**Protein content of human U2OS osteosarcoma cells (rows 1–246 of 5424)**

U2OS is a widely used human osteosarcoma cell line of mesenchymal origin. These are whole-cell lysates of the unmodified parental line, grown as the reference for cells engineered to overexpress GFP-tagged hexokinase 2. Hexokinase 2 catalyses the first step of glycolysis, and the study examined its links to signalling through the aryl hydrocarbon receptor (AHR), a ligand-activated transcription factor that responds to xenobiotics.

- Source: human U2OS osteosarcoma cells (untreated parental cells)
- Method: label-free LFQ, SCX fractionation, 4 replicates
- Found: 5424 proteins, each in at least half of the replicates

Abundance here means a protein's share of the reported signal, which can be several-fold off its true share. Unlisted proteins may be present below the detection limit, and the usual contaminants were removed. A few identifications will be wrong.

Actin, cytoplasmic 1 (ACTB) [P60709]: 4%; Heat shock protein HSP 90-beta (HSP90AB1) [P08238]: 2%; Annexin A2 (ANXA2/ANXA2P2) [P07355]: 1.9%; Neuroblast differentiation-associated protein AHNAK (AHNAK) [Q09666]: 1.7%; Vimentin (VIM) [P08670]: 1.5%; Tubulin alpha-1B chain (TUBA1B) [P68363]: 1.5%; Histone H4 (H4C1) [P62805]: 1.4%; Heat shock cognate 71 kDa protein (HSPA8) [P11142]: 1.1%; Plectin (PLEC) [Q15149]: 1.1%; Alpha-enolase (ENO1) [P06733]: 1%; Pyruvate kinase PKM (PKM) [P14618]: 1%; Cofilin-1 (CFL1) [P23528]: 1%; Glyceraldehyde-3-phosphate dehydrogenase (GAPDH) [P04406]: 0.95%; Filamin-A (FLNA) [P21333]: 0.95%; Histone H1.2 (H1-2) [P16403]: 0.87%; Elongation factor 1-alpha 1 (EEF1A1/EEF1A1P5) [P68104]: 0.82%; Histone H2B type 1-C/E/F/G/I (H2BC4/H2BC12L/H2BC12/…) [P62807]: 0.76%; Myosin-9 (MYH9) [P35579]: 0.75%; Prothymosin alpha (PTMA) [P06454]: 0.71%; L-lactate dehydrogenase B chain (LDHB) [P07195]: 0.7%; 60 kDa heat shock protein, mitochondrial (HSPD1) [P10809]: 0.67%; Tubulin beta-4B chain (TUBB4B) [P68371]: 0.67%; Nucleophosmin (NPM1) [P06748]: 0.61%; Endoplasmin (HSP90B1) [P14625]: 0.55%; 14-3-3 protein zeta/delta (YWHAZ) [P63104]: 0.55%; Alpha-actinin-1 (ACTN1) [P12814]: 0.54%; Keratin, type II cytoskeletal 8 (KRT8) [P05787]: 0.52%; Calmodulin-3 (CALM3/CALM2/CALM1) [P0DP25]: 0.52%; Triosephosphate isomerase (TPI1) [P60174]: 0.5%; Peptidyl-prolyl cis-trans isomerase A (PPIA) [P62937]: 0.46%.
Annexin A1 (ANXA1) [P04083]: 0.46%; Histone H3.3 (H3-3A/H3-4/H3C1) [P84243]: 0.46%; Heat shock protein HSP 90-alpha (HSP90AA1) [P07900]: 0.43%; Elongation factor 2 (EEF2) [P13639]: 0.43%; Peroxiredoxin-1 (PRDX1) [Q06830]: 0.4%; Heat shock protein beta-1 (HSPB1) [P04792]: 0.39%; Heat shock 70 kDa protein 1B (HSPA1B/HSPA1A) [P0DMV9]: 0.38%; 14-3-3 protein epsilon (YWHAE) [P62258]: 0.38%; Prelamin-A/C (LMNA) [P02545]: 0.37%; Fatty acid synthase (FASN) [P49327]: 0.37%; Nucleolin (NCL) [P19338]: 0.37%; L-lactate dehydrogenase A chain (LDHA) [P00338]: 0.35%; Heterogeneous nuclear ribonucleoprotein K (HNRNPK) [P61978]: 0.34%; Histone H2A type 2-C (H2AC20/H2AC18) [Q16777]: 0.33%; Bifunctional phosphoribosylaminoimidazole carboxylase/phosphoribosylaminoimidazole succinocarboxamide synthetase (PAICS) [P22234]: 0.31%; 14-3-3 protein sigma (SFN) [P31947]: 0.3%; GTP-binding nuclear protein Ran (RAN) [P62826]: 0.3%; Transitional endoplasmic reticulum ATPase (VCP) [P55072]: 0.3%; Endoplasmic reticulum chaperone BiP (HSPA5) [P11021]: 0.3%; Large ribosomal subunit protein P2 (RPLP2) [P05387]: 0.3%; Small ribosomal subunit protein uS3 (RPS3) [P23396]: 0.29%; Profilin-1 (PFN1) [P07737]: 0.29%; Heat shock 70 kDa protein 4 (HSPA4) [P34932]: 0.29%; Annexin A5 (ANXA5) [P08758]: 0.28%; Tropomyosin alpha-1 chain (TPM1) [P09493]: 0.28%; Protein disulfide-isomerase A3 (PDIA3) [P30101]: 0.27%; Fructose-bisphosphate aldolase A (ALDOA) [P04075]: 0.27%; Glucose-6-phosphate 1-dehydrogenase (G6PD) [P11413]: 0.26%; T-complex protein 1 subunit theta (CCT8) [P50990]: 0.26%; Heterogeneous nuclear ribonucleoprotein M (HNRNPM) [P52272]: 0.26%.
Tubulin beta chain (TUBB) [P07437]: 0.26%; Clathrin heavy chain 1 (CLTC) [Q00610]: 0.26%; Peptidyl-prolyl cis-trans isomerase FKBP4 (FKBP4) [Q02790]: 0.25%; Tropomyosin alpha-3 chain (TPM3) [P06753]: 0.25%; Heterogeneous nuclear ribonucleoprotein U (HNRNPU) [Q00839]: 0.25%; Heterogeneous nuclear ribonucleoproteins A2/B1 (HNRNPA2B1) [P22626]: 0.25%; Small ribosomal subunit protein uS5 (RPS2) [P15880]: 0.24%; Chloride intracellular channel protein 1 (CLIC1) [O00299]: 0.24%; C-1-tetrahydrofolate synthase, cytoplasmic (MTHFD1) [P11586]: 0.24%; Eukaryotic initiation factor 4A-I (EIF4A1) [P60842]: 0.23%; Dihydropyrimidinase-related protein 5 (DPYSL5) [Q9BPU6]: 0.23%; Stress-70 protein, mitochondrial (HSPA9) [P38646]: 0.23%; ADP/ATP translocase 2 (SLC25A5) [P05141]: 0.23%; Stress-induced-phosphoprotein 1 (STIP1) [P31948]: 0.23%; T-complex protein 1 subunit beta (CCT2) [P78371]: 0.23%; Elongation factor 1-gamma (EEF1G) [P26641]: 0.23%; Protein disulfide-isomerase (P4HB) [P07237]: 0.23%; Actin, cytoplasmic 2 (ACTG1) [P63261]: 0.23%; Nestin (NES) [P48681]: 0.23%; Actin, gamma-enteric smooth muscle (ACTG2/ACTC1/ACTA2/…) [P63267]: 0.22%; Talin-1 (TLN1) [Q9Y490]: 0.22%; Nucleoside diphosphate kinase B (NME2) [P22392]: 0.21%; Large ribosomal subunit protein uL10 (RPLP0/RPLP0P6) [P05388]: 0.21%; Microtubule-associated protein 4 (MAP4) [P27816]: 0.21%; 10 kDa heat shock protein, mitochondrial (HSPE1) [P61604]: 0.2%; Transgelin-2 (TAGLN2) [P37802]: 0.2%; Small ribosomal subunit protein uS13 (RPS18) [P62269]: 0.2%; Heterogeneous nuclear ribonucleoprotein A1 (HNRNPA1/HNRNPA1L2) [P09651]: 0.2%; X-ray repair cross-complementing protein 6 (XRCC6) [P12956]: 0.19%; Phosphoglycerate kinase 1 (PGK1) [P00558]: 0.19%.
Small ribosomal subunit protein eS1 (RPS3A) [P61247]: 0.18%; Small ribosomal subunit protein uS2 (RPSA) [P08865]: 0.18%; Alpha-actinin-4 (ACTN4) [O43707]: 0.17%; Adenosylhomocysteinase (AHCY) [P23526]: 0.17%; Ezrin (EZR) [P15311]: 0.17%; Moesin (MSN) [P26038]: 0.17%; Fascin (FSCN1) [Q16658]: 0.17%; Prohibitin 1 (PHB1) [P35232]: 0.17%; T-complex protein 1 subunit delta (CCT4) [P50991]: 0.16%; Ubiquitin-like modifier-activating enzyme 1 (UBA1) [P22314]: 0.16%; Keratin, type I cytoskeletal 18 (KRT18) [P05783]: 0.16%; Exportin-2 (CSE1L) [P55060]: 0.16%; X-ray repair cross-complementing protein 5 (XRCC5) [P13010]: 0.16%; Small ribosomal subunit protein RACK1 (RACK1) [P63244]: 0.16%; T-complex protein 1 subunit gamma (CCT3) [P49368]: 0.16%; Glutathione S-transferase P (GSTP1) [P09211]: 0.16%; ATP synthase F(1) complex subunit alpha, mitochondrial (ATP5F1A) [P25705]: 0.16%; Melanoma-associated antigen 4 (MAGEA4) [P43358]: 0.16%; DNA-dependent protein kinase catalytic subunit (PRKDC) [P78527]: 0.16%; Leucine-rich PPR motif-containing protein, mitochondrial (LRPPRC) [P42704]: 0.16%; Phosphoglycerate mutase 1 (PGAM1) [P18669]: 0.16%; Importin subunit beta-1 (KPNB1) [Q14974]: 0.15%; T-complex protein 1 subunit epsilon (CCT5) [P48643]: 0.15%; Lamin-B1 (LMNB1) [P20700]: 0.15%; Proliferation-associated protein 2G4 (PA2G4) [Q9UQ80]: 0.15%; Serpin H1 (SERPINH1) [P50454]: 0.15%; Spectrin beta chain, non-erythrocytic 1 (SPTBN1) [Q01082]: 0.15%; Adenylyl cyclase-associated protein 1 (CAP1) [Q01518]: 0.15%; SERPINE1 mRNA-binding protein 1 (SERBP1) [Q8NC51]: 0.15%; Large ribosomal subunit protein eL29 (RPL29) [P47914]: 0.15%.
ATP synthase F(1) complex subunit beta, mitochondrial (ATP5F1B) [P06576]: 0.14%; Y-box-binding protein 1 (YBX1) [P67809]: 0.14%; Ubiquitin carboxyl-terminal hydrolase 5 (USP5) [P45974]: 0.14%; Spectrin alpha chain, non-erythrocytic 1 (SPTAN1) [Q13813]: 0.14%; Tubulin beta-2B chain (TUBB2B) [Q9BVA1]: 0.14%; Ubiquitin-ribosomal protein eS31 fusion protein (RPS27A/UBA52/UBB/…) [P62979]: 0.14%; Elongation factor 1-delta (EEF1D) [P29692]: 0.13%; Large ribosomal subunit protein eL8 (RPL7A) [P62424]: 0.13%; Transketolase (TKT) [P29401]: 0.13%; Inosine-5'-monophosphate dehydrogenase 2 (IMPDH2) [P12268]: 0.13%; Small ribosomal subunit protein uS7 (RPS5) [P46782]: 0.13%; T-complex protein 1 subunit eta (CCT7) [Q99832]: 0.13%; Large ribosomal subunit protein uL30 (RPL7) [P18124]: 0.13%; Calreticulin (CALR) [P27797]: 0.13%; Protein disulfide-isomerase A6 (PDIA6) [Q15084]: 0.13%; Vinculin (VCL) [P18206]: 0.12%; ATP-dependent RNA helicase A (DHX9) [Q08211]: 0.12%; Large ribosomal subunit protein eL31 (RPL31) [P62899]: 0.12%; Small ribosomal subunit protein uS17 (RPS11) [P62280]: 0.12%; Peptidyl-prolyl cis-trans isomerase B (PPIB) [P23284]: 0.12%; Prohibitin-2 (PHB2) [Q99623]: 0.12%; T-complex protein 1 subunit zeta (CCT6A) [P40227]: 0.12%; Eukaryotic translation initiation factor 2 subunit 1 (EIF2S1) [P05198]: 0.12%; Small ribosomal subunit protein eS8 (RPS8) [P62241]: 0.12%; Protein disulfide-isomerase A4 (PDIA4) [P13667]: 0.12%; Fatty acid-binding protein 5 (FABP5) [Q01469]: 0.12%; Nuclear autoantigenic sperm protein (NASP) [P49321]: 0.12%; Peroxiredoxin-6 (PRDX6) [P30041]: 0.12%; Small ribosomal subunit protein uS15 (RPS13) [P62277]: 0.12%; Y-box-binding protein 3 (YBX3) [P16989]: 0.12%.
Galectin-1 (LGALS1) [P09382]: 0.12%; Annexin A6 (ANXA6) [P08133]: 0.11%; Poly(rC)-binding protein 1 (PCBP1) [Q15365]: 0.11%; 14-3-3 protein beta/alpha (YWHAB) [P31946]: 0.11%; Heat shock protein 105 kDa (HSPH1) [Q92598]: 0.11%; Protein SET (SET) [Q01105]: 0.11%; Cytoplasmic dynein 1 heavy chain 1 (DYNC1H1) [Q14204]: 0.11%; T-complex protein 1 subunit alpha (TCP1) [P17987]: 0.11%; Small ribosomal subunit protein uS11 (RPS14) [P62263]: 0.11%; Large ribosomal subunit protein uL4 (RPL4) [P36578]: 0.11%; Splicing factor, proline- and glutamine-rich (SFPQ) [P23246]: 0.11%; Heterogeneous nuclear ribonucleoprotein A3 (HNRNPA3) [P51991]: 0.11%; DNA replication licensing factor MCM3 (MCM3) [P25205]: 0.11%; Alanine--tRNA ligase, cytoplasmic (AARS1) [P49588]: 0.11%; Small ribosomal subunit protein uS4 (RPS9) [P46781]: 0.11%; Rho GDP-dissociation inhibitor 1 (ARHGDIA) [P52565]: 0.11%; Ras-related protein Rab-1A (RAB1A) [P62820]: 0.1%; Nucleosome assembly protein 1-like 1 (NAP1L1) [P55209]: 0.1%; Ras GTPase-activating-like protein IQGAP1 (IQGAP1) [P46940]: 0.1%; Large ribosomal subunit protein eL6 (RPL6) [Q02878]: 0.1%; Heterogeneous nuclear ribonucleoproteins C1/C2 (HNRNPC) [P07910]: 0.1%; Importin subunit alpha-1 (KPNA2) [P52292]: 0.1%; Non-selective voltage-gated ion channel VDAC1 (VDAC1) [P21796]: 0.1%; Filamin-B (FLNB) [O75369]: 0.099%; D-3-phosphoglycerate dehydrogenase (PHGDH) [O43175]: 0.098%; Heterogeneous nuclear ribonucleoprotein H (HNRNPH1) [P31943]: 0.097%; Trifunctional enzyme subunit alpha, mitochondrial (HADHA) [P40939]: 0.097%; Stathmin (STMN1) [P16949]: 0.096%; Eukaryotic translation initiation factor 5A-1 (EIF5A/EIF5AL1) [P63241]: 0.096%; Inorganic pyrophosphatase (PPA1) [Q15181]: 0.096%.
Small ribosomal subunit protein eS4, X isoform (RPS4X/RPS4Y2) [P62701]: 0.096%; Poly(U)-binding-splicing factor PUF60 (PUF60) [Q9UHX1]: 0.096%; Tropomyosin alpha-4 chain (TPM4) [P67936]: 0.095%; Transferrin receptor protein 1 (TFRC) [P02786]: 0.094%; Bifunctional glutamate/proline--tRNA ligase (EPRS1) [P07814]: 0.094%; Elongation factor Tu, mitochondrial (TUFM) [P49411]: 0.093%; Polyadenylate-binding protein 1 (PABPC1) [P11940]: 0.093%; Histone H1.4 (H1-4) [P10412]: 0.09%; Nucleolar RNA helicase 2 (DDX21) [Q9NR30]: 0.09%; Signal recognition particle 14 kDa protein (SRP14) [P37108]: 0.088%; ADP-ribosylation factor 1 (ARF1/ARF3) [P84077]: 0.088%; 26S proteasome non-ATPase regulatory subunit 2 (PSMD2) [Q13200]: 0.088%; Eukaryotic initiation factor 4A-III (EIF4A3) [P38919]: 0.087%; Rab GDP dissociation inhibitor beta (GDI2) [P50395]: 0.087%; Large ribosomal subunit protein uL23 (RPL23A) [P62750]: 0.086%; Staphylococcal nuclease domain-containing protein 1 (SND1) [Q7KZF4]: 0.086%; Large ribosomal subunit protein uL3 (RPL3) [P39023]: 0.086%; Kinectin (KTN1) [Q86UP2]: 0.085%; Small ribosomal subunit protein eS6 (RPS6) [P62753]: 0.085%; Poly [ADP-ribose] polymerase 1 (PARP1) [P09874]: 0.084%; Small ribosomal subunit protein eS19 (RPS19) [P39019]: 0.084%; Calnexin (CANX) [P27824]: 0.084%; Polypyrimidine tract-binding protein 1 (PTBP1) [P26599]: 0.084%; Tubulin beta-6 chain (TUBB6) [Q9BUF5]: 0.083%; Heat shock 70 kDa protein 6 (HSPA6) [P17066]: 0.083%; LIM and SH3 domain protein 1 (LASP1) [Q14847]: 0.082%; Malate dehydrogenase, cytoplasmic (MDH1) [P40925]: 0.082%; 14-3-3 protein theta (YWHAQ) [P27348]: 0.082%; Transcription intermediary factor 1-beta (TRIM28) [Q13263]: 0.082%; Small ribosomal subunit protein eS7 (RPS7) [P62081]: 0.082%.
Ribosomal L1 domain-containing protein 1 (RSL1D1) [O76021]: 0.081%; Dystonin (DST) [Q03001]: 0.081%; Malate dehydrogenase, mitochondrial (MDH2) [P40926]: 0.081%; UTP--glucose-1-phosphate uridylyltransferase (UGP2) [Q16851]: 0.08%; Sodium/potassium-transporting ATPase subunit alpha-1 (ATP1A1) [P05023]: 0.08%; Histone H1.0 (H1-0) [P07305]: 0.079%; Integrin beta-1 (ITGB1) [P05556]: 0.079%; Myosin light polypeptide 6 (MYL6) [P60660]: 0.079%; ATP-citrate synthase (ACLY) [P53396]: 0.079%; Glucose-6-phosphate isomerase (GPI) [P06744]: 0.078%; Large ribosomal subunit protein eL18 (RPL18) [Q07020]: 0.078%; Nuclear migration protein nudC (NUDC) [Q9Y266]: 0.078%; MARCKS-related protein (MARCKSL1) [P49006]: 0.077%; Probable ATP-dependent RNA helicase DDX17 (DDX17) [Q92841]: 0.077%; Large ribosomal subunit protein uL14 (RPL23) [P62829]: 0.077%; Large ribosomal subunit protein eL13 (RPL13) [P26373]: 0.076%; Eukaryotic translation initiation factor 4 gamma 1 (EIF4G1) [Q04637]: 0.076%; Histone H1.1 (H1-1) [Q02539]: 0.076%; Mitochondrial import receptor subunit TOM22 homolog (TOMM22) [Q9NS69]: 0.076%; U5 small nuclear ribonucleoprotein 200 kDa helicase (SNRNP200) [O75643]: 0.075%; Large ribosomal subunit protein uL2 (RPL8) [P62917]: 0.075%; Acidic leucine-rich nuclear phosphoprotein 32 family member A (ANP32A) [P39687]: 0.075%; Heterogeneous nuclear ribonucleoprotein R (HNRNPR) [O43390]: 0.075%; Eukaryotic translation initiation factor 3 subunit L (EIF3L) [Q9Y262]: 0.074%; Serine/arginine-rich splicing factor 1 (SRSF1) [Q07955]: 0.074%; RNA-binding protein FUS (FUS) [P35637]: 0.073%; Amino acid transporter heavy chain SLC3A2 (SLC3A2) [P08195]: 0.073%; Ran-specific GTPase-activating protein (RANBP1) [P43487]: 0.073%; Hypoxia up-regulated protein 1 (HYOU1) [Q9Y4L1]: 0.073%; Dolichyl-diphosphooligosaccharide--protein glycosyltransferase subunit 1 (RPN1) [P04843]: 0.072%.
Nascent polypeptide-associated complex subunit alpha (NACA) [Q13765]: 0.071%; F-actin-capping protein subunit alpha-1 (CAPZA1) [P52907]: 0.071%; Parkinson disease protein 7 (PARK7) [Q99497]: 0.071%; Non-POU domain-containing octamer-binding protein (NONO) [Q15233]: 0.07%; Large ribosomal subunit protein eL28 (RPL28) [P46779]: 0.07%; Large ribosomal subunit protein uL13 (RPL13A/RPL13AP3) [P40429]: 0.069%.

Cytoskeletal proteins lead the list, including actin, vimentin, tubulin, plectin, filamin A and AHNAK, alongside chaperones such as HSP90 and HSC70. Glycolytic enzymes (alpha-enolase, pyruvate kinase, GAPDH, triosephosphate isomerase and both lactate dehydrogenase chains) and core histones are also among the most abundant proteins. High vimentin fits the mesenchymal character of this bone tumour line.